yagF (D-xylonate dehydratase YagF) in Escherichia coli

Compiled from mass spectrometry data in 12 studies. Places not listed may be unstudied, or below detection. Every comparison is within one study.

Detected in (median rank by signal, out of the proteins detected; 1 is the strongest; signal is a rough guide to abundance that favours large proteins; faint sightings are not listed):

cultured cells (Escherichia coli with Escherichia virus T7): no. 1200 of 2700 (1 study)
cultured cells: no. 1200 of 2200 (9 studies, middle half 670 to 1500)

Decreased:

lon E240K suppressor vs rnpA49 parent, both at 40 C, in Escherichia coli K-12 MG1655 cultures: 2.3-fold (n=2)
5x rnpA49 amplification vs rnpA49 parent, both at 40 C, in Escherichia coli K-12 MG1655 cultures: 2.2-fold (n=2)
tusA deletion vs wild type, in Escherichia coli BW25113 cells grown anaerobically in LB with nitrate: 1.8-fold (n=3)
2,2'-dipyridyl (iron chelation) vs no chelator, in tusA deletion, in Escherichia coli BW25113 cells grown anaerobically in LB with nitrate: quantified only in ΔtusA (n=3)